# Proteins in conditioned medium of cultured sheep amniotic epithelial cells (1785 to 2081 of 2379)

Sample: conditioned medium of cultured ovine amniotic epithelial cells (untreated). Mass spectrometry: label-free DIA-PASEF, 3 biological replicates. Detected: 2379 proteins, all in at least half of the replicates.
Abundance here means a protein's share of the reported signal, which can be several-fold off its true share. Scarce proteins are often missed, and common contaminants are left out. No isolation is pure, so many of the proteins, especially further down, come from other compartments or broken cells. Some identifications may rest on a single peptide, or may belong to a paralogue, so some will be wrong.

| gene | accession | protein name | amount (ppm) | seen in |
| --- | --- | --- | --- | --- |
| W5NYL7 | W5NYL7 |  | 41 | 3/3 |
| JEQ12_017686 | A0A6P7E7P1 | Mitochondrial proton/calcium exchanger protein | 41 | 3/3 |
| LPL | Q29524 | Lipoprotein lipase | 41 | 2/3 |
| JEQ12_013634 | A0A6P3E2F7 | Disintegrin and metalloproteinase domain-containing protein 17 | 41 | 2/3 |
| JEQ12_000439 | A0A6P3DYD4 | Hyaluronan/mRNA-binding protein domain-containing protein | 41 | 3/3 |
| JEQ12_001620 | A0A836AN76 | WD repeat-containing protein 49 | 41 | 2/3 |
| JEQ12_006411 | A0A6P3EKU5 | Protein lin-7 homolog | 41 | 3/3 |
| JEQ12_005529 | A0A6P3ECH0 | Ferritin | 41 | 3/3 |
| JEQ12_013685 | A0A836A6M4 | Vitellogenin domain-containing protein | 41 | 3/3 |
| JEQ12_017218 | A0A6P3EA62 | Oligosaccharyltransferase complex subunit | 40 | 3/3 |
| W5NTW3 | W5NTW3 |  | 40 | 3/3 |
| JEQ12_002281 | A0A6P3TKE3 | Serine/threonine-protein kinase 24 | 40 | 3/3 |
| JEQ12_008519 | A0A835ZNU1 | Death domain-containing protein | 40 | 3/3 |
| JEQ12_001717 | A0A6P3YFI9 | glycogenin glucosyltransferase | 40 | 3/3 |
| CD14 | A0A286SF73 | Monocyte differentiation antigen CD14 | 40 | 3/3 |
| JEQ12_014397 | A0A6P3E2T2 | Rac GTPase-activating protein 1 | 40 | 3/3 |
| W5P4H0 | W5P4H0 |  | 40 | 3/3 |
| JEQ12_011131 | A0A835ZXD8 | Isoaspartyl peptidase/L-asparaginase | 40 | 2/3 |
| JEQ12_008139 | A0A836CSM2 | Receptor protein-tyrosine kinase | 40 | 3/3 |
| JEQ12_016456 | A0A836A8G3 | LRRCT domain-containing protein | 40 | 3/3 |
| JEQ12_016586 | A0A836D1V2 | Peroxisomal multifunctional enzyme type 2 | 40 | 2/3 |
| W5P0A4 | W5P0A4 |  | 40 | 3/3 |
| JEQ12_015572 | A0A836A790 | Secernin-1 | 39 | 3/3 |
| JEQ12_012348 | A0A835ZMI9 | Ribosomal L1 domain-containing protein 1 | 39 | 2/3 |
| W5NUS1 | W5NUS1 |  | 39 | 3/3 |
| JEQ12_010475 | A0A836CVH6 | C4a anaphylatoxin | 39 | 3/3 |
| JEQ12_005811 | A0A836A6Z0 | Transcription intermediary factor 1-beta | 39 | 3/3 |
| JEQ12_017528 | A0A6P3YM20 | Uncharacterized protein | 39 | 3/3 |
| W5Q759 | W5Q759 |  | 39 | 2/3 |
| JEQ12_017786 | A0A836D161 | Glucosamine 6-phosphate N-acetyltransferase | 39 | 3/3 |
| W5PMZ3 | W5PMZ3 |  | 39 | 3/3 |
| JEQ12_017450 | A0A836A715 | Ubiquitin-like modifier-activating enzyme 6 | 39 | 3/3 |
| JEQ12_006083 | A0A835ZTQ5 | Switch-associated protein 70 | 39 | 2/3 |
| JEQ12_009694 | A0A6P3E6G0 | Translin | 39 | 2/3 |
| JEQ12_002229 | A0A836ABN1 | inorganic diphosphatase | 39 | 3/3 |
| JEQ12_010836 | A0A836CSI1 | Receptor-interacting serine/threonine-protein kinase 1 | 39 | 3/3 |
| JEQ12_019420 | A0A836CZ58 | Exostosin GT47 domain-containing protein | 39 | 3/3 |
| W5NWR6 | W5NWR6 |  | 39 | 2/3 |
| W5P067 | W5P067 |  | 39 | 3/3 |
| JEQ12_001763 | A0A836DAD0 | Cytosolic fatty-acid binding proteins domain-containing protein | 38 | 2/3 |
| JEQ12_017036 | A0A6P3ED65 | Tetratricopeptide repeat protein 1 | 38 | 3/3 |
| ITGB6 | Q863C4 | Integrin beta-6 | 38 | 2/3 |
| JEQ12_004377 | A0A6P3EBR5 | Nucleolar protein 56 | 38 | 3/3 |
| JEQ12_016506 | A0A836AGR0 | Thimet oligopeptidase | 38 | 2/3 |
| JEQ12_000811 | A0A6P3YII0 | PLAC domain-containing protein | 38 | 2/3 |
| JEQ12_007367 | A0A6P7D0G5 | Serine/arginine-rich splicing factor 9 | 38 | 2/3 |
| JEQ12_015707 | A0A6P3YLD2 | Adenosylhomocysteinase | 38 | 3/3 |
| JEQ12_012441 | A0A6P7DF99 | Rho GTPase-activating protein 17 | 38 | 3/3 |
| JEQ12_014976 | A0A836AKA5 | Alpha-2-macroglobulin-like protein 1 | 38 | 3/3 |
| JEQ12_011267 | A0A6P3T4K6 | PSP proline-rich domain-containing protein | 38 | 2/3 |
| JEQ12_007409 | A0A6P3TG37 | Ribose-phosphate pyrophosphokinase 1 | 38 | 3/3 |
| JEQ12_001063 | A0A6P7ENQ9 | Immunoglobulin superfamily member 8 | 38 | 2/3 |
| JEQ12_011026 | A0A835ZX43 | Sialate O-acetylesterase | 38 | 3/3 |
| JEQ12_011951 | A0A836CU67 | Thymidylate synthase | 38 | 2/3 |
| JEQ12_007034 | A0A6P3YMB6 | Programmed cell death protein 6 | 37 | 3/3 |
| JEQ12_020605 | A0A836CQV5 | Alpha-galactosidase | 37 | 2/3 |
| JEQ12_017930 | A0A6P3EAU1 | Dolichyl-diphosphooligosaccharide--protein glycosyltransferase subunit DAD1 | 37 | 2/3 |
| JEQ12_006891 | A0A6P3ELR7 | Succinyl-CoA:3-ketoacid-coenzyme A transferase | 37 | 3/3 |
| JEQ12_016856 | A0A836D243 | Prefoldin subunit 1 | 37 | 2/3 |
| JEQ12_008356 | A0A6P7D5G1 | Pyruvate dehydrogenase E1 component subunit beta | 37 | 3/3 |
| JEQ12_007828 | A0A6P3YNN0 | Isocitrate dehydrogenase [NAD] subunit, mitochondrial | 37 | 2/3 |
| JEQ12_009527 | A0A836D5H2 | Cytoplasmic dynein 1 intermediate chain 2 | 37 | 2/3 |
| W5Q0S4 | W5Q0S4 |  | 37 | 2/3 |
| GAPVD1 | A0A6P3TAB9 | GTPase-activating protein and VPS9 domain-containing protein 1 | 37 | 3/3 |
| JEQ12_003114 | A0A836CZH0 | Very long-chain specific acyl-CoA dehydrogenase, mitochondrial | 37 | 3/3 |
| JEQ12_009414 | A0A6P3YFZ8 | Vitamin K-dependent protein C | 37 | 2/3 |
| JEQ12_005527 | A0A6P3ELK2 | Trans-1,2-dihydrobenzene-1,2-diol dehydrogenase | 37 | 3/3 |
| JEQ12_000951 | A0A6P7EPB8 | Mucin-1 | 37 | 2/3 |
| JEQ12_000954 | A0A836D7H3 | Glucosylceramidase | 37 | 3/3 |
| LONP1 | A0A836A3B9 | Lon protease homolog, mitochondrial | 37 | 3/3 |
| JEQ12_002879 | A0A6P7EGS6 | Coatomer subunit zeta | 37 | 2/3 |
| JEQ12_015435 | A0A836AHE7 | Cullin-1 | 37 | 3/3 |
| JEQ12_000685 | A0A6P3E6V9 | RNA helicase | 36 | 3/3 |
| W5PEH2 | W5PEH2 |  | 36 | 2/3 |
| JEQ12_017317 | A0A6P3EDW7 | ATP-dependent RNA helicase DHX15 | 36 | 2/3 |
| JEQ12_015419 | A0A836ADV0 | Transcription elongation regulator 1 | 36 | 2/3 |
| JEQ12_011172 | A0A6P7DB42 | Reticulon | 36 | 3/3 |
| JEQ12_013448 | A0A6P7DTB1 | ATP-dependent RNA helicase | 36 | 2/3 |
| JEQ12_001682 | A0A836AQY4 | Ras-related protein Rap-2 | 36 | 3/3 |
| JEQ12_010733 | A0A835ZQJ7 | Nuclear autoantigenic sperm protein | 36 | 3/3 |
| JEQ12_005124 | A0A6P3EFH4 | NAD(P)H dehydrogenase [quinone] 1 | 36 | 2/3 |
| JEQ12_014781 | A0A836AK01 | DNA replication licensing factor MCM5 | 36 | 3/3 |
| JEQ12_009904 | A0A6P3YK38 | Cullin-3 | 36 | 3/3 |
| AdipoQ | X4ZFS1 | Adiponectin | 36 | 3/3 |
| JEQ12_011645 | A0A6P3TDI6 | Glutathione S-transferase omega | 36 | 2/3 |
| JEQ12_018701 | A0A6P7EAJ1 | Tyrosine-protein kinase | 36 | 2/3 |
| JEQ12_001594 | A0A6P3E538 | Neutral cholesterol ester hydrolase 1 | 36 | 2/3 |
| JEQ12_016570 | A0A6P3YHY5 | Sorting nexin-2 | 36 | 3/3 |
| JEQ12_012480 | A0A6P3YP66 | Mitogen-activated protein kinase | 36 | 3/3 |
| JEQ12_019142 | A0A836A342 | Epiplakin | 36 | 3/3 |
| ELAVL1 | A0A6P9FQK6 | ELAV-like protein | 36 | 2/3 |
| JEQ12_006476 | A0A6P3EML8 | Apoptosis inhibitor 5 | 36 | 3/3 |
| JEQ12_015644 | A0A836AEB4 | Biliverdin reductase A | 36 | 2/3 |
| JEQ12_011189 | A0A6P7DAD1 | 1-phosphatidylinositol 4,5-bisphosphate phosphodiesterase | 36 | 2/3 |
| JEQ12_001591 | A0A836AQA9 | Deoxyuridine 5'-triphosphate nucleotidohydrolase | 36 | 2/3 |
| IMPDH | A0A6P3EIU2 | Inosine-5'-monophosphate dehydrogenase | 35 | 2/3 |
| JEQ12_016555 | A0A836D5H5 | Multiple epidermal growth factor-like domains protein 10 | 35 | 3/3 |
| JEQ12_016255 | A0A6P3E4H2 | Deoxyribonuclease-2-alpha | 35 | 3/3 |
| JEQ12_005550 | A0A835ZVN0 | Aldehyde dehydrogenase family 16 member A1 | 35 | 2/3 |
| JEQ12_001985 | A0A6P3YEQ4 | small monomeric GTPase | 35 | 2/3 |
| JEQ12_005320 | A0A836CX33 | Flavin reductase (NADPH) | 35 | 3/3 |
| JEQ12_017269 | A0A6P3E6Q7 | Rap1 GTPase-GDP dissociation stimulator 1 | 35 | 3/3 |
| JEQ12_019614 | A0A6P3YPN0 | Pseudouridine-5'-phosphatase | 35 | 3/3 |
| JEQ12_008413 | A0A835ZR41 | 60S ribosomal protein L29 | 35 | 3/3 |
| JEQ12_009727 | A0A836ABN2 | 10 kDa heat shock protein, mitochondrial | 35 | 2/3 |
| JEQ12_002280 | A0A836D2F2 | FERM, ARHGEF and pleckstrin domain-containing protein 1 | 35 | 3/3 |
| JEQ12_005077 | A0A6P3TK76 | V-type proton ATPase subunit | 35 | 2/3 |
| JEQ12_005163 | A0A6P3TVI9 | Programmed cell death protein 5 | 34 | 3/3 |
| JEQ12_000622 | A0A836D6Q1 | Syntaxin-binding protein 3 | 34 | 3/3 |
| JEQ12_016840 | A0A6P3TSH3 | Matrin-3 | 34 | 3/3 |
| PAK3 | A0A6P7DKW7 | Serine/threonine-protein kinase PAK 3 | 34 | 3/3 |
| JEQ12_005720 | A0A6P7ESY8 | Hsp70-binding protein 1 | 34 | 3/3 |
| JEQ12_019144 | A0A6P7EDI2 | Poly(U)-binding-splicing factor PUF60 | 34 | 3/3 |
| JEQ12_010411 | A0A6P3EJ79 | Chloride intracellular channel protein | 34 | 2/3 |
| JEQ12_004934 | A0A6P7ETN8 | DnaJ homolog subfamily A member 2 | 34 | 2/3 |
| JEQ12_012916 | A0A6P3TGT3 | Myopalladin | 34 | 2/3 |
| JEQ12_010942 | A0A836CUR8 | Uncharacterized protein | 34 | 2/3 |
| JEQ12_015491 | A0A836A518 | Neuronal cell adhesion molecule | 34 | 2/3 |
| JEQ12_003177 | A0A836CY98 | Rabankyrin-5 | 34 | 3/3 |
| JEQ12_007862 | A0A6P7D348 | Cytochrome c oxidase subunit 5A, mitochondrial | 34 | 2/3 |
| JEQ12_001857 | A0A836AFZ8 | NADH dehydrogenase [ubiquinone] flavoprotein 3, mitochondrial | 34 | 2/3 |
| JEQ12_015459 | A0A836A4X3 | Mitochondrial-processing peptidase subunit beta | 34 | 3/3 |
| JEQ12_007510 | A0A835ZST9 | Ig-like domain-containing protein | 34 | 2/3 |
| W5P6C1 | W5P6C1 |  | 34 | 3/3 |
| SERPINA6 | P49920 | Corticosteroid-binding globulin | 34 | 3/3 |
| JEQ12_010215 | A0A6P7D7U2 | Ras-related protein Rab-23 | 34 | 2/3 |
| JEQ12_007487 | A0A6P3EBM6 | Developmentally-regulated GTP-binding protein 1 | 34 | 3/3 |
| JEQ12_002923 | A0A6P7EGX2 | 40S ribosomal protein S27 | 34 | 2/3 |
| JEQ12_012364 | A0A6P3ERH2 | Pyridoxal-dependent decarboxylase domain-containing protein 1 | 33 | 3/3 |
| MCM7 | A0A6P7DFH5 | DNA replication licensing factor MCM7 | 33 | 3/3 |
| JEQ12_014155 | A0A836AKL2 | Large ribosomal subunit protein eL31 | 33 | 3/3 |
| JEQ12_002627 | A0A836A0N4 | Large ribosomal subunit protein eL21 | 33 | 2/3 |
| JEQ12_002471 | A0A6P7EIB7 | Ribose-phosphate pyrophosphokinase N-terminal domain-containing protein | 33 | 3/3 |
| JEQ12_012631 | A0A836CQM4 | Uroplakin-3b-like protein | 33 | 2/3 |
| JEQ12_013566 | A0A836AI12 | Spermatid perinuclear RNA-binding protein | 33 | 3/3 |
| W5PSP1 | W5PSP1 |  | 33 | 2/3 |
| JEQ12_002974 | A0A6P7EHM0 | Developmentally-regulated GTP-binding protein 2 | 33 | 2/3 |
| JEQ12_006527 | A0A6P7EVS6 | Mitochondrial carrier homolog 2 | 33 | 3/3 |
| W5QD73 | W5QD73 |  | 33 | 2/3 |
| JEQ12_001519 | A0A6P3E515 | Insulin-like growth factor 2 mRNA-binding protein 2 | 33 | 3/3 |
| JEQ12_000515 | A0A836D7T1 | Calcium-activated chloride channel regulator 1 | 33 | 2/3 |
| METAP2 | A0A6P3EBF7 | Methionine aminopeptidase 2 | 33 | 2/3 |
| JEQ12_008162 | A0A835ZVW3 | MARVEL domain-containing protein | 33 | 2/3 |
| JEQ12_016800 | A0A6P3E9L2 | small monomeric GTPase | 33 | 2/3 |
| JEQ12_000352 | A0A6P7DNV8 | Protein mago nashi homolog | 32 | 3/3 |
| JEQ12_011236 | A0A835ZXL4 | Latent-transforming growth factor beta-binding protein 3 | 32 | 2/3 |
| JEQ12_014779 | A0A6P7DZ26 | Uncharacterized protein | 32 | 3/3 |
| JEQ12_007287 | A0A6P3TGF4 | Calcium-transporting ATPase | 32 | 3/3 |
| JEQ12_015764 | A0A6P3E498 | RNA-binding protein Luc7-like | 32 | 2/3 |
| JEQ12_013370 | A0A6P3YJU7 | Endothelial differentiation-related factor 1 | 32 | 2/3 |
| JEQ12_018478 | A0A6P3EFG1 | Translation initiation factor eIF2B subunit beta | 32 | 3/3 |
| JEQ12_001467 | A0A6P3E7Z8 | Uncharacterized protein | 32 | 3/3 |
| JEQ12_008669 | A0A836ALN5 | Doublecortin domain-containing protein 2C | 32 | 3/3 |
| JEQ12_012925 | A0A6P3YT98 | Cell division cycle and apoptosis regulator protein 1 | 32 | 3/3 |
| JEQ12_016514 | A0A6P7E6A4 | Mitochondrial import inner membrane translocase subunit | 32 | 3/3 |
| JEQ12_008169 | A0A836CSN1 | Cartilage-associated protein | 32 | 2/3 |
| JEQ12_011052 | A0A6P7DC98 | Signal recognition particle receptor subunit alpha | 32 | 2/3 |
| JEQ12_017885 | A0A6P7E8D1 | Uncharacterized protein | 32 | 2/3 |
| JEQ12_014059 | A0A836A9U0 | Protein FAM98A | 32 | 3/3 |
| JEQ12_020202 | A0A6P7DJ15 | Neural cell adhesion molecule L1 | 31 | 3/3 |
| JEQ12_013353 | A0A6P7DT94 | Dipeptidyl peptidase 2 | 31 | 2/3 |
| JEQ12_014824 | A0A836AB89 | Dynamin-1-like protein | 31 | 3/3 |
| JEQ12_010018 | A0A6P7DQI8 | Large ribosomal subunit protein eL43 | 31 | 2/3 |
| JEQ12_009410 | A0A6P7DP87 | LIM and senescent cell antigen-like-containing domain protein | 31 | 3/3 |
| JEQ12_004054 | A0A6P7EKQ7 | Shisa N-terminal domain-containing protein | 31 | 2/3 |
| JEQ12_019381 | A0A836A9N6 | Lymphocyte antigen 96 | 31 | 3/3 |
| JEQ12_017109 | A0A836D238 | Superkiller complex protein 3 | 31 | 3/3 |
| JEQ12_011531 | A0A6P7DBZ4 | Delta-1-pyrroline-5-carboxylate synthase | 31 | 2/3 |
| JEQ12_007294 | A0A836CV51 | Serine/threonine-protein phosphatase | 31 | 3/3 |
| JEQ12_014131 | A0A6P3YGR8 | Hexokinase-2 | 31 | 3/3 |
| JEQ12_002735 | A0A6P3TL70 | V-type proton ATPase subunit a | 31 | 2/3 |
| JEQ12_000803 | A0A836D9V8 | Acidic leucine-rich nuclear phosphoprotein 32 family member | 31 | 3/3 |
| JEQ12_004494 | A0A835ZVY6 | peptidylprolyl isomerase | 31 | 2/3 |
| JEQ12_003548 | A0A6P3TLK5 | Ubiquitin carboxyl-terminal hydrolase | 31 | 2/3 |
| JEQ12_002340 | A0A836D2H0 | Coagulation factor X | 31 | 3/3 |
| JEQ12_004892 | A0A836A169 | Diphosphomevalonate decarboxylase | 31 | 2/3 |
| JEQ12_003927 | A0A835ZZX4 | Glutamine synthetase | 31 | 2/3 |
| JEQ12_006478 | A0A6P7D784 | Very-long-chain 3-oxoacyl-CoA reductase | 31 | 2/3 |
| JEQ12_004140 | A0A836CWA3 | Cullin-2 | 30 | 3/3 |
| JEQ12_000137 | A0A6P7DYI1 | Uncharacterized protein | 30 | 3/3 |
| JEQ12_010423 | A0A835ZV64 | Tumor necrosis factor receptor superfamily member 21 | 30 | 2/3 |
| JEQ12_009068 | A0A6P3E181 | Stomatin-like protein 2, mitochondrial | 30 | 3/3 |
| JEQ12_009537 | A0A836ANE6 | La ribonucleoprotein | 30 | 3/3 |
| JEQ12_009205 | A0A6P3CWW6 | Ras-related GTP-binding protein | 30 | 2/3 |
| W5QHH5 | W5QHH5 |  | 30 | 2/3 |
| W5PBD8 | W5PBD8 |  | 30 | 2/3 |
| JEQ12_010905 | A0A835ZSN4 | ENTH domain-containing protein | 30 | 2/3 |
| JEQ12_010676 | A0A835ZM12 | Butyrophilin subfamily 2 member A2 | 30 | 2/3 |
| JEQ12_001548 | A0A6P7D4T8 | Translation initiation factor eIF2B subunit epsilon | 30 | 2/3 |
| JEQ12_005817 | A0A835ZYR6 | RRM domain-containing protein | 30 | 3/3 |
| JEQ12_006148 | A0A836A1E6 | Large ribosomal subunit protein bL17m | 30 | 3/3 |
| JEQ12_017591 | A0A836D286 | SPARC-like protein 1 | 30 | 3/3 |
| JEQ12_010847 | A0A836CTX5 | GDP-mannose 4,6 dehydratase | 30 | 2/3 |
| JEQ12_016130 | A0A836A4U1 | Tropomyosin alpha-1 chain | 30 | 3/3 |
| W5Q9M6 | W5Q9M6 |  | 30 | 2/3 |
| JEQ12_019753 | A0A6P3EEV2 | MICOS complex subunit | 30 | 3/3 |
| JEQ12_009309 | A0A836AFU3 | Spermine synthase | 30 | 2/3 |
| JEQ12_003232 | A0A6P7EI63 | Nucleoredoxin | 30 | 2/3 |
| JEQ12_009807 | A0A836ANT8 | Glutathione S-transferase LANCL1 | 29 | 2/3 |
| JEQ12_012265 | A0A835ZJV5 | Tumor necrosis factor receptor superfamily member 12A | 29 | 2/3 |
| JEQ12_014069 | A0A836D4Z0 | Xanthine dehydrogenase/oxidase | 29 | 2/3 |
| JEQ12_002586 | A0A835ZXN4 | Tubulin-specific chaperone D | 29 | 2/3 |
| W5Q9H1 | W5Q9H1 |  | 29 | 3/3 |
| JEQ12_000324 | A0A6P3DYR9 | Nardilysin | 29 | 3/3 |
| JEQ12_012428 | A0A6P7DG16 | Ubiquitin domain-containing protein UBFD1 | 29 | 2/3 |
| JEQ12_002339 | A0A836CYT7 | Uncharacterized protein | 29 | 2/3 |
| MT1A/MT1B/MT1C/… | P67982 | Metallothionein-1A | 29 | 3/3 |
| JEQ12_014348 | A0A6P3E2S0 | Eukaryotic translation initiation factor 4B | 29 | 3/3 |
| W5PVX4 | W5PVX4 |  | 29 | 3/3 |
| JEQ12_012369 | A0A6P7DER3 | Myosin-11 | 29 | 3/3 |
| JEQ12_008016 | A0A836CWU2 | Thioredoxin-related transmembrane protein 1 | 29 | 2/3 |
| JEQ12_000557 | A0A6P3E6P8 | Protein Dr1 | 29 | 2/3 |
| JEQ12_015333 | A0A836AHU8 | Epsilon-sarcoglycan | 29 | 2/3 |
| JEQ12_017508 | A0A836A206 | C-X-C motif chemokine | 29 | 2/3 |
| JEQ12_006322 | A0A835ZSE4 | Rho-related GTP-binding protein RhoG | 29 | 3/3 |
| JEQ12_000054 | A0A8N7XJK5 | NADH dehydrogenase [ubiquinone] 1 alpha subcomplex subunit 10, mitochondrial | 29 | 2/3 |
| JEQ12_002930 | A0A836AAA0 | Medium-chain acyl-CoA ligase ACSF2, mitochondrial | 28 | 3/3 |
| JEQ12_007902 | A0A835ZP74 | E3 ubiquitin-protein ligase | 28 | 2/3 |
| JEQ12_008305 | A0A836CW11 | Neural cell adhesion molecule L1-like protein | 28 | 3/3 |
| JEQ12_010179 | A0A836AHA6 | Multifunctional fusion protein | 28 | 2/3 |
| JEQ12_011967 | A0A836CQY3 | Protein 4.1 | 28 | 2/3 |
| JEQ12_007843 | A0A6P3YMN3 | Reticulocalbin-2 | 28 | 2/3 |
| JEQ12_019184 | A0A836A0Y9 | Focal adhesion kinase 1 | 28 | 2/3 |
| JEQ12_014194 | A0A6P7DW64 | U5 small nuclear ribonucleoprotein 200 kDa helicase | 28 | 3/3 |
| W5P5T7 | W5P5T7 |  | 28 | 3/3 |
| W5QHZ7 | W5QHZ7 |  | 28 | 2/3 |
| RPS17 | K4P486 | Small ribosomal subunit protein eS17 | 28 | 2/3 |
| TSPAN14 | A0A6P3EGT8 | Tetraspanin | 28 | 3/3 |
| JEQ12_014775 | A0A836D469 | C1q domain-containing protein | 28 | 2/3 |
| JEQ12_002353 | A0A6P7EEM9 | Growth arrest-specific protein 6 | 28 | 2/3 |
| JEQ12_009130 | A0A6P3E5Y7 | Uncharacterized protein | 28 | 3/3 |
| JEQ12_017180 | A0A6P3TPG7 | Synaptopodin-2 | 28 | 2/3 |
| JEQ12_007508 | A0A836CTX9 | Ig-like domain-containing protein | 28 | 2/3 |
| W5P5M7 | W5P5M7 |  | 28 | 2/3 |
| JEQ12_007541 | A0A835ZQB2 | Cytospin-A | 28 | 2/3 |
| JEQ12_017136 | A0A6P3EDA9 | EPH-related receptor tyrosine kinase ligand 7 | 28 | 2/3 |
| JEQ12_001703 | A0A836DAC2 | TSC22 domain family protein 2 | 27 | 3/3 |
| JEQ12_016903 | A0A6P7E7G2 | Cadherin domain-containing protein | 27 | 2/3 |
| JEQ12_008190 | A0A6P3EEF0 | Serine/threonine-protein kinase OSR1 | 27 | 2/3 |
| JEQ12_007737 | A0A835ZNP4 | Furin | 27 | 2/3 |
| JEQ12_011171 | A0A835ZM39 | GB1/RHD3-type G domain-containing protein | 27 | 3/3 |
| JEQ12_000516 | A0A6P3E6M8 | Endophilin-B1 | 27 | 3/3 |
| JEQ12_017590 | A0A6P9FQS2 | ADP-ribose pyrophosphatase, mitochondrial | 27 | 3/3 |
| JEQ12_003215 | A0A836AAS2 | Phosphatidylinositol transfer protein alpha isoform | 27 | 3/3 |
| JEQ12_014022 | A0A836AJV0 | Echinoderm microtubule-associated protein-like 4 | 27 | 2/3 |
| W5PFV1 | W5PFV1 |  | 27 | 3/3 |
| JEQ12_008178 | A0A835ZWI2 | SPIN-DOC-like zinc-finger domain-containing protein | 27 | 2/3 |
| JEQ12_020108 | A0A6P3T7B6 | Bifunctional phosphoribosylaminoimidazole carboxylase/phosphoribosylaminoimidazole succinocarboxamide synthetase | 27 | 2/3 |
| JEQ12_016373 | A0A836D2X3 | Syntaxin-binding protein 2 | 27 | 2/3 |
| JEQ12_012694 | A0A835ZKB3 | Zinc-alpha-2-glycoprotein | 27 | 2/3 |
| PCYT1A | A0A6P3T5H2 | choline-phosphate cytidylyltransferase | 27 | 2/3 |
| JEQ12_013479 | A0A6P3E3P3 | Torsin-1A | 27 | 2/3 |
| JEQ12_018385 | A0A6P3YK89 | Alpha-(1,6)-fucosyltransferase | 27 | 3/3 |
| JEQ12_005950 | A0A6P3EK75 | Apolipoprotein C-III | 27 | 2/3 |
| JEQ12_000134 | A0A836AHK3 | Trafficking protein particle complex subunit | 27 | 2/3 |
| JEQ12_002344 | A0A6P7EHG3 | Lysosome-associated membrane glycoprotein 1 | 27 | 2/3 |
| JEQ12_011041 | A0A6P3ED77 | Dolichyl-diphosphooligosaccharide--protein glycosyltransferase subunit STT3A | 27 | 2/3 |
| JEQ12_012325 | A0A835ZJZ9 | DnaJ homolog subfamily A member 1 | 27 | 3/3 |
| JEQ12_008373 | A0A835ZX16 | ERC protein 2 | 27 | 2/3 |
| JEQ12_012627 | A0A6P7DFS2 | 14-3-3 domain-containing protein | 27 | 3/3 |
| JEQ12_013772 | A0A836D3H7 | Prenylcysteine oxidase 1 | 27 | 2/3 |
| JEQ12_002450 | A0A6P3YP77 | Galactokinase | 27 | 2/3 |
| ENOPH1 | A0A6P3EE57 | Enolase-phosphatase E1 | 27 | 2/3 |
| JEQ12_006022 | A0A835ZS18 | High mobility group protein B1 | 26 | 3/3 |
| JEQ12_007475 | A0A836CVA2 | Oxysterol-binding protein | 26 | 2/3 |
| JEQ12_018474 | A0A836AEJ2 | Dihydrolipoyllysine-residue succinyltransferase component of 2-oxoglutarate dehydrogenase complex, mitochondrial | 26 | 2/3 |
| JEQ12_015474 | A0A6P7DZW4 | GTP-binding nuclear protein Ran | 26 | 2/3 |
| JEQ12_017653 | A0A836D0Z9 | Actin filament-associated protein 1 | 26 | 3/3 |
| JEQ12_012239 | A0A836CQC1 | RNA-binding protein with serine-rich domain 1 | 26 | 2/3 |
| MET | Q09YI9 | Hepatocyte growth factor receptor | 26 | 3/3 |
| W5PA64 | W5PA64 |  | 26 | 2/3 |
| JEQ12_008671 | A0A6P7DM46 | Ras-related protein Rab-14 | 26 | 3/3 |
| JEQ12_016548 | A0A836AG78 | Hexosyltransferase | 26 | 2/3 |
| JEQ12_014339 | A0A6P3E7L1 | Prefoldin subunit 5 | 26 | 3/3 |
| JEQ12_017650 | A0A6P3E5Q7 | GrpE protein homolog | 26 | 2/3 |
| JEQ12_017530 | A0A836AFH8 | Starch-binding domain-containing protein 1 | 26 | 3/3 |
| TXNDC17 | C5IWT7 | Thioredoxin domain-containing protein 17 | 26 | 3/3 |
| JEQ12_008705 | A0A836A9J8 | Kinesin-like protein | 26 | 2/3 |
| JEQ12_008768 | A0A836AKX3 | Choline transporter-like protein | 26 | 2/3 |
| JEQ12_003141 | A0A6P9FRD0 | Mitochondrial 2-oxoglutarate/malate carrier protein | 26 | 2/3 |
| JEQ12_010842 | A0A6P7D6Z9 | Serpin domain-containing protein | 26 | 2/3 |
| JEQ12_009311 | A0A836AM81 | Cytoplasmic aconitate hydratase | 26 | 3/3 |
| JEQ12_010424 | A0A835ZYG0 | CD2-associated protein | 26 | 2/3 |
| W5QG01 | W5QG01 |  | 26 | 2/3 |
| JEQ12_017784 | A0A836AD56 | Thrombospondin-4 | 26 | 3/3 |
| JEQ12_007736 | A0A835ZW56 | Tyrosine-protein kinase Fes/Fps | 26 | 3/3 |
| JEQ12_006406 | A0A6P3EGP4 | Fin bud initiation factor homolog | 26 | 3/3 |
| JEQ12_011603 | A0A6P7DBS2 | Protein O-GlcNAcase | 25 | 3/3 |
| JEQ12_016899 | A0A836D1X1 | Protein diaphanous homolog 1 | 25 | 2/3 |
| JEQ12_015205 | A0A6P3YIV0 | NADH-cytochrome b5 reductase | 25 | 2/3 |
| AGO2 | A0A835ZXX9 | Protein argonaute-2 | 25 | 2/3 |
| JEQ12_004602 | A0A836CY22 | RNA-binding protein 39 | 25 | 2/3 |
| JEQ12_016640 | A0A836A5T9 | Alpha-1,3-mannosyl-glycoprotein 2-beta-N-acetylglucosaminyltransferase | 25 | 2/3 |
| JEQ12_009264 | A0A836AFR1 | Transformer-2 protein homolog alpha | 25 | 2/3 |
| JEQ12_016839 | A0A836D1V3 | Nucleotide exchange factor SIL1 | 25 | 3/3 |
| JEQ12_001964 | A0A6P7DFW4 | Calpain-7 | 25 | 2/3 |
| JEQ12_015634 | A0A836D3R6 | 2-oxoglutarate dehydrogenase complex component E1 | 25 | 3/3 |